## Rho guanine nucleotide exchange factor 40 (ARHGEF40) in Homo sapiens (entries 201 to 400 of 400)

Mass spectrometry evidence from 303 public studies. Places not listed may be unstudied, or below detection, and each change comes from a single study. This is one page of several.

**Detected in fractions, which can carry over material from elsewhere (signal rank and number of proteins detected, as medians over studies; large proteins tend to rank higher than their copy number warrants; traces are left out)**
• fibroblasts, organelles (Homo sapiens with Murine respirovirus) — #920 of 6700 (1 study)
• fibroblasts, organelles — #980 of 6700 (1 study)
• H1299 cells, nuclear inclusions — #990 of 3300 (1 study)
• metastatic melanoma tissue, extracellular vesicles — #1400 of 6000 (1 study)
• fibroblasts, cytosol — #1500 of 6100 (1 study)
• fibroblasts, cytosol (Homo sapiens with Murine respirovirus) — #1600 of 5900 (1 study)
• foreskin fibroblasts, cytoplasm — #1600 of 5900 (1 study)
• fibroblasts, nucleus — #1900 of 6600 (1 study)
• fibroblasts, nucleus (Homo sapiens with Murine respirovirus) — #1900 of 6600 (1 study)

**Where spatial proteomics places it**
• nucleus (UniProt gives cytoplasm) — U2OS cells
• cytosol — SGBS preadipocytes
• ribosome and other large protein complexes — A549 cells

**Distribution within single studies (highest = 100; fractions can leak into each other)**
• biliary tract cancer cell lines 100, autonomic ganglia cancer cell lines 93, bone cancer cell lines 86, central nervous system cancer cell lines 78, down to haematopoietic and lymphoid cancer cell lines 35
• HCC1569 cells 100, HCC1954 cells 70, HCC1187 cells 62, BT-549 cells 54, down to SK-BR-3 cells 28
• MDA-MB-157 cells 100, SUM149PT cells 54, BT-20 cells 43, HCC1419 cells 36, down to HCC38 cells 24
• HCC2157 cells 100, BT-549 cells 73, MDA-MB-231 cells 58, MDA-MB-468 cells 50, down to MDA-MB-453 cells 36
• hepatocytes 100, hepatic stellate cells 64, Kupffer cells 40, liver sinusoidal endothelial cells 26
• foreskin fibroblasts 100, embryoid bodies 68, induced pluripotent stem cells 56
• induced pluripotent stem cells 100, RKO cells 43, HT-29 cells 33
• foreskin fibroblasts 100, embryonic stem cells 49, embryoid bodies 38
• G-361 cells 100, A375 cells 94, RPMI-7951 cells 93, SH-4 cells 81, down to SK-MEL-1 cells 39
• MHH-CALL-3 cells 100, 697 cells 86, SEM cells 83, RCH-ACV cells 78, down to DND-41 cells 17
• induced pluripotent stem cells 100, iPSC-derived endothelial cells 55, HUVEC 26
• SK-N-AS cells 100, Jurkat cells 13, CAL-33 cells 12, HEK293T cells 10
• U2OS cells 100, RPE1 cells 60, HEK293T cells 16, HCT116 cells 12
• NCI-H2030 cells 100, LPS141 cells 96, SK-MEL-2 cells 75, NCI-H1975 cells 61, down to BLM cells 19
• U2OS cells 100, GAMG cells 46, A549 cells 13, RKO cells 10, down to HEK293 cells 3
• NCI-H23 cells culture medium 100, NCI-H1975 cells culture medium 61, NCI-H1437 cells culture medium 34

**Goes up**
• human A673 Ewing sarcoma cells with doxycycline-inducible EWSR1-FLI1 shRNA; doxycycline-induced EWSR1-FLI1 knockdown vs untreated: 1.7× (n=3)
• human EW-7 Ewing sarcoma cells with doxycycline-inducible EWSR1-FLI1 shRNA; doxycycline-induced EWSR1-FLI1 knockdown vs untreated: 1.9× (n=3)
• human HCCLM3 hepatocellular carcinoma cells; TGFB1 (10 ng/mL, 48 h) vs untreated: 2.9× (n=3)
• human HEK293 Flp-In T-REx cells with tetracycline-induced KRAS-APEX2 fusion; KRAS G12D vs wild-type KRAS expression: 1.7× (n=3)
• human HEK293 cells; SDHA knockout vs control: 3.6× (n=3)
• human HEK cells with inducible His-tagged SPG7; doxycycline-induced SPG7 E409Q vs uninduced (DMSO): 1.7× (n=5)
• human HT-1080 fibrosarcoma cells; RSL3 vs vehicle (DMSO): 1.3× (n=3)
• human LX2 hepatic stellate cells; TGFb vs serum-free medium alone: 1.8× (n=3)
• human LX-2 hepatic stellate cell line lysates; TGF-β1 vs untreated: 1.6× (n=6)
• soluble nuclear fraction of human MB135 myoblasts with inducible PABPN1 Ala16; doxycycline-induced expanded PABPN1 (Ala16) vs vehicle: 3.2× (n=3)
• human MCF10A cells; TGF-β1 (10 days) vs untreated: 2.2× (n=2)
• human MM.1S multiple myeloma cells; E14 (1 µM, 18 h) vs DMSO: 2× (n=4)
• human OCI-Ly18 diffuse large B cell lymphoma cells; DOT1L inhibitor plus EZH2 inhibitor vs DMSO: quantified only in Combination (n=4)
• human OCI-Ly8 diffuse large B cell lymphoma cells; DOT1L inhibitor plus EZH2 inhibitor vs DMSO: quantified only in Combination (n=4)
• human PANC-1 pancreatic carcinoma cells; vvDD-IL15 vaccinia virus infection vs mock: 1.5× (n=4)
• human RD-ES Ewing sarcoma cells with doxycycline-inducible EWSR1-FLI1 shRNA; doxycycline-induced EWSR1-FLI1 knockdown vs untreated: 1.8× (n=3)
• human ReNcell neural stem cells differentiated into neurons; day 3 vs day 0 of neuronal induction, 2D culture: 1.6× (n=2)
• human ReNcell neural stem cells differentiated into neurons; day 8 vs day 0 of neuronal induction, 2D culture: 1.5× (n=2)
• human SEM B-cell acute lymphoblastic leukemia cells carrying an auxin-inducible degron on CTCF; CTCF degradation by IAA (24 h) vs untreated: 1.3× (n=3)
• human SEM B-cell acute lymphoblastic leukemia cells carrying an auxin-inducible degron on CTCF; CTCF degradation by IAA (48 h) vs untreated: 1.4× (n=3)
• human SH-SY5Y neuroblastoma cells; differentiated vs undifferentiated, wild type: 1.6× (n=3)
• human SH-SY5Y neuroblastoma cells; retinoic acid in 3% FBS for 6 days vs undifferentiated: 1.5× (n=3)
• human SU-DHL-6 diffuse large B cell lymphoma cells; DOT1L inhibitor vs DMSO: 1.7× (n=4)
• human SU-DHL-6 diffuse large B cell lymphoma cells; EZH2 inhibitor vs DMSO: 2.1× (n=4)
• human SU-DHL-6 diffuse large B cell lymphoma cells; DOT1L inhibitor plus EZH2 inhibitor vs DMSO: 4.5× (n=4)
• human U937 promonocytic cells; DON vs untreated: 1.3× (n=3)

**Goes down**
• human A375 melanoma cells; CR-1-31-B (10 nM, 36 h) vs DMSO: 1.5× (n=4)
• human AC16 cardiomyocyte cell line cells; shRPL3 with RPL3L expression vs parental RPL3-expressing cells, both with doxycycline for 8 days: 1.7× (n=3)
• human BT474 breast cancer cells; 20 µM E2 vs untreated: 1.7× (n=4)
• human cerebral organoids derived from stem cells; day 43 vs day 0 of differentiation: 1.5× (n=4)
• human cerebral organoids derived from stem cells; day 70 vs day 0 of differentiation: 1.6× (n=4)
• human cerebral organoids derived from stem cells; day 120 vs day 0 of differentiation: 1.7× (n=4)
• colorectal carcinoma tissue vs colorectal adenoma tissue; colorectal cancer vs adenoma: 1.7× (n=30)
• 10-week cortical organoids differentiated from human induced pluripotent stem cells vs human induced pluripotent stem cells (UCLiOO017-A-1 line); cortical organoids (IDMA medium) vs undifferentiated iPSCs: 15× (n=3)
• human H9 embryonic stem cells grown on Matrigel after passage on mouse feeder fibroblasts; DAP5 shRNA knockdown vs non-targeting shRNA: 2.1× (n=4)
• human HCT116 colorectal cancer cells; BRG1 knockout after 8 months vs early time point: 1.8× (n=2)
• human HCT-116 colon cancer cells; CB039 (24 h) vs DMSO: 1.5× (n=4)
• human HFFF-TERT telomerase-immortalised foreskin fibroblasts; MVA infection with cytosine arabinoside (18 h) vs mock-infected: 1.3× (n=2)
• proliferative early-passage human IMR90 lung fibroblasts; DMAG-17 (3 days) vs untreated: 3.1× (n=3)
• H9 human embryonic stem cells differentiating into induced neurons by NGN2 induction; day 1 vs day 0 of neuronal differentiation: 1.9× (n=2)
• H9 human embryonic stem cells differentiating into induced neurons by NGN2 induction; day 2 vs day 0 of neuronal differentiation: 2.1× (n=2)
• H9 human embryonic stem cells differentiating into induced neurons by NGN2 induction; day 4 vs day 0 of neuronal differentiation: 1.8× (n=2)
• H9 human embryonic stem cells differentiating into induced neurons by NGN2 induction; day 6 vs day 0 of neuronal differentiation: 1.5× (n=2); this study has 3 more such comparisons
• human iPSC-derived cells carrying doxycycline-inducible NGN2, cultured feeder-free; day 7 of neuronal induction vs undifferentiated iPSCs: 2× (n=3)
• human iPSC-derived cells carrying doxycycline-inducible NGN2, cultured feeder-free; day 14 of neuronal induction vs undifferentiated iPSCs: 2× (n=3)
• human induced pluripotent stem cells 201B7 vs human dermal fibroblasts HDF1388 in culture; iPSC 201B7 vs parental dermal fibroblasts: quantified only in Fibroblasts (n=3)
• small extracellular vesicles from the supernatant of human iPSC-derived astrocytes; JC polyomavirus infection (day 28) vs mock infection: 1.5× (n=4)
• human KOLF2.1J iPSCs differentiated into neurons in culture; day 3 of neuronal differentiation vs undifferentiated iPSCs: 2.4× (n=5)
• human KOLF2.1J iPSCs differentiated into neurons in culture; day 7 of neuronal differentiation vs undifferentiated iPSCs: 1.7× (n=5)
• human KOLF2.1J iPSCs differentiated into neurons in culture; day 10 of neuronal differentiation vs undifferentiated iPSCs: 2.1× (n=5)
• human KOLF2.1J iPSCs differentiated into neurons in culture; day 14 of neuronal differentiation vs undifferentiated iPSCs: 2.5× (n=5); this study has 2 more such comparisons
• human Ff-I01 iPSCs differentiated into hepatocyte-like cells in 2D culture; day 4 of differentiation vs day 0 iPSCs: 2.2× (n=2)
• human Ff-I01 iPSCs differentiated into hepatocyte-like cells in 2D culture; day 7 of differentiation vs day 0 iPSCs: 2× (n=3)
• human Ff-I01 iPSCs differentiated into hepatocyte-like cells in 2D culture; day 9 of differentiation vs day 0 iPSCs: 1.9× (n=3)
• human Ff-I01 iPSCs differentiated into hepatocyte-like cells in 2D culture; day 11 of differentiation vs day 0 iPSCs: 1.7× (n=3); this study has 3 more such comparisons
• monocyte-derived myeloid cells from healthy human blood donors vs monocytes from healthy human blood donors; M1 macrophages vs monocytes: 2.5× (n=3)
• human RD embryonal rhabdomyosarcoma cells; STAU1 knockdown vs control: 2.1× (n=3)
• human RPE1 cells arrested in G1 with palbociclib; palbociclib alone (enlarged) vs palbociclib plus Torin1 for 6 days: 1.3× (n=3)
• human RPE1 cells arrested in G1 with palbociclib; enlarged cells vs contact-inhibited cells, both in palbociclib for 6 days: 1.3× (n=3)
• human SH-SY5Y neuroblastoma cells; differentiation for 10 days vs undifferentiated, wild type: 1.7× (n=3)
• human U251 glioblastoma cells under continuous temozolomide treatment; temozolomide for 6 days vs untreated: 1.5× (n=5)
• tissue-engineered human veins; reconditioning with whole blood vs decellularized: 1.6× (n=15)
• human WI-38 fibroblast cells; aging vs control: 1.7×

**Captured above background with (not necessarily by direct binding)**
• anti-FLAG pull-downs from human Flp-In T-REx HEK293 cells inducibly expressing V5-FLAG-tagged GCase or empty vector; wild-type GCase pull-down vs empty vector control: 4.4× (n=2)
• anti-FLAG pull-downs from human Flp-In T-REx HEK293 cells inducibly expressing V5-FLAG-tagged GCase or empty vector; E326K GCase pull-down vs empty vector control: 4.9× (n=2)
• anti-FLAG pull-downs from human Flp-In T-REx HEK293 cells inducibly expressing V5-FLAG-tagged GCase or empty vector; L444P GCase pull-down vs empty vector control: 4× (n=2)
• streptavidin pull-downs of APEX2-labelled proteins from human HEK293T cells expressing APEX2 fusion constructs; wild-type ZFP36L1-APEX2 pull-down vs GFP-APEX2 control: 3× (n=3)
• streptavidin pull-downs of APEX2-labelled proteins from human HEK293T cells expressing APEX2 fusion constructs; ZFP36L1 zinc-finger mutant-APEX2 pull-down vs GFP-APEX2 control: 2.4× (n=3)
• anti-HA pull-downs from human HepG2-NTCP cells transfected with empty vector or HA-tagged hepatitis B virus core protein; HBc-HA pull-down vs empty vector control pull-down: quantified only in HBc-HA (n=3)
• GFP-Trap pull-downs from human hTERT-RPE1 cells stably expressing GFP-WDFY2 vs GFP-Trap pull-downs from human hTERT-RPE1 cells stably expressing GFP; GFP-WDFY2 pull-down vs GFP alone: quantified only in GFP-WDFY2 (n=3)
• GFP-Trap pull-downs from human U2OS cells with doxycycline-inducible GFP-FAM111 constructs; GFP-FAM111A wild type with doxycycline vs no doxycycline: quantified only in FAM111A WT (n=3)

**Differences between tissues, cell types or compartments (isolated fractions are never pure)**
• Homo sapiens; cultured fibroblasts vs cultured keratinocytes: 4.5× higher (n=5)
• Homo sapiens; fibroblasts vs iPSCs: 1.8× higher (n=3)
• Homo sapiens; foreskin fibroblasts vs HS980 embryonic stem cells: 2× higher (n=3)
• Homo sapiens; immortalized HCMEC/D3 cells vs primary HBMVEC: 1.7× higher (n=3)
• Homo sapiens; HT-29 cells vs iPSCs: 3× lower (n=3)
• Homo sapiens; HUVECs vs iPSCs: 3.9× lower (n=3)
• Homo sapiens; liver sinusoidal endothelial cells vs hepatocytes: 3.9× lower (n=3)
• Homo sapiens; RKO cells vs iPSCs: 2.3× lower (n=3)

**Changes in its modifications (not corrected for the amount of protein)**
• S1082 phosphorylation (Q8TER5): human skin-derived mast cells cultured from skin; SCF (30 min) vs untreated: 2.7× higher (n=3)
• S1082 phosphorylation (Q8TER5): human skin-derived mast cells cultured from foreskin tissue; SCF (30 min) vs untreated: 2.7× higher (n=3)
• S1082 phosphorylation (Q8TER5): human pluripotent stem cells differentiating into cerebral organoids; 4 days vs 0 min of differentiation: 1.8× higher (n=4)
• S1082 phosphorylation (Q8TER5): human pluripotent stem cells differentiating into cerebral organoids; 8 days vs 0 min of differentiation: 1.8× higher (n=4)
• S1426 phosphorylation (Q8TER5): human cardiac myocytes (HCM) in culture; 10% serum (10 min) vs untreated: 200× lower (n=4)
• S1426 phosphorylation (Q8TER5): human ML-1 cells; 10% serum (10 min) vs untreated: 82× lower (n=4)
• S1433 phosphorylation (Q8TER5): human HaCaT cells; 10% serum (10 min) vs untreated: 36× lower (n=4)
• S1433 phosphorylation (Q8TER5): human ML-1 cells; 10% serum (10 min) vs untreated: 12× lower (n=4)
• S1438 phosphorylation (Q8TER5): human cardiac myocytes (HCM) in culture; 10% serum (10 min) vs untreated: 13× higher (n=4)
• S1474 phosphorylation (Q8TER5): human BT-474 cells; 10% serum (10 min) vs untreated: 1.6× higher (n=4)
• S1474 phosphorylation (Q8TER5): human cardiac myocytes (HCM) in culture; 10% serum (10 min) vs untreated: 1.8× higher (n=4)
• S1474 phosphorylation (Q8TER5): human WM239a melanoma cells stably expressing BRAF V600E; trametinib (1 µM, 2 h) vs DMSO: 2.5× lower (n=4)
• S1513 phosphorylation (Q8TER5): human cardiac myocytes (HCM) in culture; 10% serum (10 min) vs untreated: 1.7× higher (n=4)
• S1513 phosphorylation (Q8TER5): human HaCaT cells; 10% serum (10 min) vs untreated: 2.3× higher (n=4)
• S1513 phosphorylation (Q8TER5): human ML-1 cells; 10% serum (10 min) vs untreated: 1.6× higher (n=4)
• S1513 phosphorylation (Q8TER5): human retinal pigment epithelial cells; USP7 inhibitor (2 h) vs untreated: 1.5× higher (n=3)
• S1513 phosphorylation (Q8TER5): human retinal pigment epithelial cells; USP7 inhibitor (4 h) vs untreated: 2.5× higher (n=2)
• S1513 phosphorylation (Q8TER5): human retinal pigment epithelial cells; okadaic acid vs untreated: 4.1× higher (n=3)
• S214 phosphorylation (Q8TER5): human ML-1 cells; 10% serum (10 min) vs untreated: 2.4× lower (n=4)
• S214 phosphorylation (Q8TER5): human skin-derived mast cells cultured from skin; SCF (30 min) vs untreated: quantified only in SCF 30 min (n=3)
• S214 phosphorylation (Q8TER5): human skin-derived mast cells cultured from foreskin tissue; SCF (30 min) vs untreated: quantified only in SCF 30 min (n=3)
• S255 phosphorylation (Q8TER5): human RPE1 epithelial cells; DYRK1B-SFB overexpression (doxycycline, 36 h) vs DYRK1B control line: 1.3× higher (n=2)
• S262 phosphorylation (Q8TER5): human cardiac myocytes (HCM) in culture; 10% serum (10 min) vs untreated: 2.5× lower (n=4)
• S262 phosphorylation (Q8TER5): human HaCaT cells; 10% serum (10 min) vs untreated: 2.6× lower (n=4)
• S262 phosphorylation (Q8TER5): human HEK293 cells; 14H SGK inhibitor vs DMSO, both with IGF1: 2.3× lower (n=3)
• S262 phosphorylation (Q8TER5): human hepatocellular carcinoma cells, phosphopeptide-enriched; glucagon vs vehicle: 2.6× lower (n=4)
• S262 phosphorylation (Q8TER5): human foreskin fibroblast HFF-1 cells; monkeypox virus infection (12 h) vs mock: 2× lower (n=5)
• S262 phosphorylation (Q8TER5): human MIA PaCa-2 pancreatic cancer cells; MRTX1257 (24 h) vs DMSO: 1.5× higher (n=4)
• S262 phosphorylation (Q8TER5): human MIA PaCa-2 cells; 10% serum (10 min) vs untreated: 3.7× lower (n=4)
• S262 phosphorylation (Q8TER5): human retinal pigment epithelial cells; USP7 inhibitor (2 h) vs untreated: 1.6× lower (n=3)
• S262 phosphorylation (Q8TER5): differentiated human SGBS adipocytes at day 12 vs human SGBS preadipocytes; differentiated adipocytes (solvent) vs preadipocytes: 2.9× higher (n=4)
• S262 phosphorylation (Q8TER5): human SW-480 colorectal adenocarcinoma cells; LB-100 (4 µM, 12 h) vs untreated: 1.6× lower (n=4)
• S262 phosphorylation (Q8TER5): human U251 glioblastoma cells; 10 µM L41 (72 h) vs untreated: 1.5× higher (n=4)
• S262 phosphorylation (Q8TER5): human U251 glioblastoma cells; 10 µM ALGERNON (72 h) vs untreated: 1.6× lower (n=4)
• S401 phosphorylation (Q8TER5): human HaCaT cells; 10% serum (10 min) vs untreated: 1.6× higher (n=4)
• S401 phosphorylation (Q8TER5): human foreskin fibroblast HFF-1 cells; monkeypox virus infection (12 h) vs mock: 3.8× higher (n=5)
• S401 phosphorylation (Q8TER5): human foreskin fibroblast HFF-1 cells; monkeypox virus infection (24 h) vs mock: 7.2× higher (n=5)
• S401 phosphorylation (Q8TER5): human skin-derived mast cells cultured from skin; SCF (30 min) vs untreated: 5.5× higher (n=3)
• S401 phosphorylation (Q8TER5): human skin-derived mast cells cultured from foreskin tissue; SCF (30 min) vs untreated: 5.5× higher (n=3)
• S409 phosphorylation (Q8TER5): human cardiac myocytes (HCM) in culture; 10% serum (10 min) vs untreated: 7.5× higher (n=4)
• S419 phosphorylation (Q8TER5): human cardiac myocytes (HCM) in culture; 10% serum (10 min) vs untreated: 2.8× higher (n=4)
• S419 phosphorylation (Q8TER5): human DLD-1 cells; 10% serum (10 min) vs untreated: 3.2× higher (n=4)
• S419 phosphorylation (Q8TER5): human HepG2 cells; 10% serum (10 min) vs untreated: 1.6× higher (n=4)
• S419 phosphorylation (Q8TER5): human foreskin fibroblast HFF-1 cells; monkeypox virus infection (12 h) vs mock: 3.9× higher (n=5)
• S419 phosphorylation (Q8TER5): human foreskin fibroblast HFF-1 cells; monkeypox virus infection (24 h) vs mock: 4× higher (n=5)
• S419 phosphorylation (Q8TER5): human skin-derived mast cells cultured from skin; SCF (8 min) vs untreated: quantified only in SCF 8 min (n=3)
• S419 phosphorylation (Q8TER5): human skin-derived mast cells cultured from skin; SCF (30 min) vs untreated: quantified only in SCF 30 min (n=3)
• S419 phosphorylation (Q8TER5): human skin-derived mast cells cultured from foreskin tissue; SCF (8 min) vs untreated: quantified only in SCF 8 min (n=3)
• S419 phosphorylation (Q8TER5): human skin-derived mast cells cultured from foreskin tissue; SCF (30 min) vs untreated: quantified only in SCF 30 min (n=3)
• S419 phosphorylation (Q8TER5): human T24 bladder cancer cells; hypoxia and glucose deprivation vs normoxia and glucose-replete: 3.6× lower (n=3)
• S866 phosphorylation (Q8TER5): human OVCAR5 ovarian cancer cells; cisplatin for 24 h vs untreated, V5 control cells: 2.4× lower (n=4)
• S866 phosphorylation (Q8TER5): human OVCAR5 ovarian cancer cells; cisplatin for 24 h vs untreated, V5-CT45 cells: 4.6× lower (n=4)
• S931 phosphorylation (Q8TER5): human cardiac myocytes (HCM) in culture; 10% serum (10 min) vs untreated: 2.2× lower (n=4)
• S931 phosphorylation (Q8TER5): human pluripotent stem cells differentiating into cerebral organoids; 4 days vs 0 min of differentiation: 1.6× lower (n=4)
• S931 phosphorylation (Q8TER5): human pluripotent stem cells differentiating into cerebral organoids; 8 days vs 0 min of differentiation: 1.6× lower (n=4)
• S961 phosphorylation (Q8TER5): human 5637 bladder cancer cells; hypoxia and glucose deprivation vs normoxia and glucose-replete: 2.5× lower (n=3)
• S961 phosphorylation (Q8TER5): human cardiac myocytes (HCM) in culture; 10% serum (10 min) vs untreated: 1.8× lower (n=4)
• S986 phosphorylation (Q8TER5): human cardiac myocytes (HCM) in culture; 10% serum (10 min) vs untreated: 2× lower (n=4)
• S986 phosphorylation (Q8TER5): human DLD-1 cells; 10% serum (10 min) vs untreated: 10× lower (n=4)
• S986 phosphorylation (Q8TER5): human HaCaT cells; 10% serum (10 min) vs untreated: 2.3× lower (n=4)
• S986 phosphorylation (Q8TER5): human ML-1 cells; 10% serum (10 min) vs untreated: 1.8× lower (n=4)
• S986 phosphorylation (Q8TER5): human skin-derived mast cells cultured from skin; SCF (8 min) vs untreated: 2.8× lower (n=3)
• S986 phosphorylation (Q8TER5): human skin-derived mast cells cultured from skin; SCF (30 min) vs untreated: 2.8× lower (n=3)
• S986 phosphorylation (Q8TER5): human skin-derived mast cells cultured from foreskin tissue; SCF (8 min) vs untreated: 2.8× lower (n=3)
• S986 phosphorylation (Q8TER5): human skin-derived mast cells cultured from foreskin tissue; SCF (30 min) vs untreated: 2.8× lower (n=3)
• S996 phosphorylation (Q8TER5): human MIA PaCa-2 cells; 10% serum (10 min) vs untreated: 4.9× lower (n=4)
• S997 phosphorylation (Q8TER5): human BT-474 cells; 10% serum (10 min) vs untreated: 5.4× higher (n=4)
• S997 phosphorylation (Q8TER5): human cardiac myocytes (HCM) in culture; 10% serum (10 min) vs untreated: 3.8× higher (n=4)
• S997 phosphorylation (Q8TER5): human HaCaT cells; 10% serum (10 min) vs untreated: 44× lower (n=4)
• S997 phosphorylation (Q8TER5): human ML-1 cells; 10% serum (10 min) vs untreated: 2.7× higher (n=4)
• T1074 phosphorylation (Q8TER5): human cardiac myocytes (HCM) in culture; 10% serum (10 min) vs untreated: 8.5× lower (n=4)
• T1074 phosphorylation (Q8TER5): human hepatocellular carcinoma cells, phosphopeptide-enriched; glucagon vs vehicle: 3.1× lower (n=4)
• T1074 phosphorylation (Q8TER5): human ML-1 cells; 10% serum (10 min) vs untreated: 4.8× lower (n=4)
• T1492 phosphorylation (Q8TER5): human ML-1 cells; 10% serum (10 min) vs untreated: 2.2× lower (n=4)
• T1516 phosphorylation (Q8TER5): human pluripotent stem cells differentiating into cerebral organoids; 4 days vs 0 min of differentiation: 1.5× lower (n=4)
• T1516 phosphorylation (Q8TER5): human pluripotent stem cells differentiating into cerebral organoids; 8 days vs 0 min of differentiation: 1.4× lower (n=4)
• T1517 phosphorylation (Q8TER5): human ML-1 cells; 10% serum (10 min) vs untreated: 17× higher (n=4)
• T1517 phosphorylation (Q8TER5): human retinal pigment epithelial cells; USP7 inhibitor (2 h) vs untreated: 2.7× higher (n=3)
• T1517 phosphorylation (Q8TER5): human retinal pigment epithelial cells; USP7 inhibitor (4 h) vs untreated: 4× higher (n=2)
• T1517 phosphorylation (Q8TER5): human retinal pigment epithelial cells; okadaic acid vs untreated: 3× higher (n=3)
• T1517 phosphorylation (Q8TER5): human RPE-1 retinal pigment epithelial cells; DYRK1A(WT)-SFB overexpression vs parental: 1.8× lower (n=4)
• T1517 phosphorylation (Q8TER5): human RPE-1 retinal pigment epithelial cells; kinase-dead DYRK1A(K188R)-SFB vs wild-type DYRK1A-SFB overexpression: 1.7× higher (n=4)
• T371 phosphorylation (Q8TER5): human 59M ovarian cancer cells; CT45 siRNA vs control siRNA, carboplatin: 1.7× lower (n=4)
• T371 phosphorylation (Q8TER5): human cardiac myocytes (HCM) in culture; 10% serum (10 min) vs untreated: 4× lower (n=4)
• T371 phosphorylation (Q8TER5): human HaCaT cells; 10% serum (10 min) vs untreated: 3× lower (n=4)
• T371 phosphorylation (Q8TER5): human MIA PaCa-2 cells; 10% serum (10 min) vs untreated: 3× lower (n=4)
• T371 phosphorylation (Q8TER5): human ML-1 cells; 10% serum (10 min) vs untreated: 2.5× lower (n=4)
• T371 phosphorylation (Q8TER5): human PANC-1 pancreatic carcinoma cells; vvDD-IL2 vaccinia virus infection vs mock: 1.7× lower (n=4)
• T371 phosphorylation (Q8TER5): human retinal pigment epithelial cells; okadaic acid vs untreated: 1.3× higher (n=3)
• T371 phosphorylation (Q8TER5): differentiated human SGBS adipocytes at day 12; 2 µM rosiglitazone vs solvent control: 1.6× higher (n=4)
• T371 phosphorylation (Q8TER5): differentiated human SGBS adipocytes at day 12 vs human SGBS preadipocytes; differentiated adipocytes (solvent) vs preadipocytes: 3.8× higher (n=4)
• T371 phosphorylation (Q8TER5): human pluripotent stem cells differentiating into cerebral organoids; 4 days vs 0 min of differentiation: 1.4× lower (n=4)
• T371 phosphorylation (Q8TER5): human SW-480 colorectal adenocarcinoma cells; LB-100 (4 µM, 12 h) vs untreated: 2.5× higher (n=4)